Arginase (SAOUHSC_02409) in Staphylococcus aureus

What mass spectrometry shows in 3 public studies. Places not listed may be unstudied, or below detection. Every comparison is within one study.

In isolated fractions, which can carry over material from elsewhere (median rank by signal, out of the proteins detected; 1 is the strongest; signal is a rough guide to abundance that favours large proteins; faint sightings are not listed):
• cultured cells, culture medium; #140 of 590 (1 study)

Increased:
• Staphylococcus aureus NCTC 8325 cells grown in B medium; sorafenib-resistant isolate (1st) vs wild type: 1.6x (n=4)
• ciprofloxacin-sensitive Staphylococcus aureus (strain NCTC 8325 background); A549 cell infection environment vs TSB medium: 2.4x (n=3)
• Staphylococcus aureus USA300 JE2 strains grown in Mueller-Hinton broth; monensin-resistant mutant 1 vs susceptible parent strain: 1.8x (n=2)
• Staphylococcus aureus USA300 JE2 strains grown in Mueller-Hinton broth; monensin-resistant mutant 2 vs susceptible parent strain: 1.5x (n=2)
• Staphylococcus aureus USA300 JE2 strains grown in Mueller-Hinton broth; monensin-resistant mutant 3 vs susceptible parent strain: 1.4x (n=2)